Title: CL 34:2_36:4

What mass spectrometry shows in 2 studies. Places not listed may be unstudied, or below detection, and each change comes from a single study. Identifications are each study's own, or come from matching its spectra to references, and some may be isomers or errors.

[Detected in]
• adrenal gland (Mus musculus): 1 study
• brain (Mus musculus): 1 study
• brown adipose tissue (Mus musculus): 1 study
• eye (Mus musculus): 1 study
• liver (Mus musculus): 1 study
• small intestine (Mus musculus): 1 study
• testis (Mus musculus): 1 study

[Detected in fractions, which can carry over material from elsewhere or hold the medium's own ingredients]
• heart, mitochondria (Mus musculus): 1 study

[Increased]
• Fads2 knockout vs wild type, in brain of 8-10 week old male C57BL/6J mice: 2.4× (n=3)
• Fads2 knockout vs wild type, in brown adipose tissue of 8-10 week old male C57BL/6J mice: 1.7× (n=3)

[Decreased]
• Fads2 knockout vs wild type, in testis of 8-10 week old male C57BL/6J mice: 1.7× (n=3)